Uncharacterized protein (A0A3B5Z0A0) in Triticum aestivum

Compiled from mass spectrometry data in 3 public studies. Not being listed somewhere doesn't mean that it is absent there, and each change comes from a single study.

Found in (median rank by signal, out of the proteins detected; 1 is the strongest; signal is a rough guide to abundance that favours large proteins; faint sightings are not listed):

* wheat flour — #420 of 1900 (1 study)
* sourdough (microbial community with Triticum aestivum) — #550 of 2500 (1 study)
* sourdough bread (microbial community with Triticum aestivum) — #570 of 1800 (1 study)
* yeast bread (Triticum aestivum with Saccharomyces cerevisiae) — #520 of 1400 (1 study)
* root — #1700 of 6100 (1 study)
* leaf — #1500 of 4100 (1 study)

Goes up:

* drought (20% PEG-6000, 8 days) vs control [leaves of hydroponically grown wheat seedlings (cultivar Leningradskaya 6)]: 1.4x (n=3)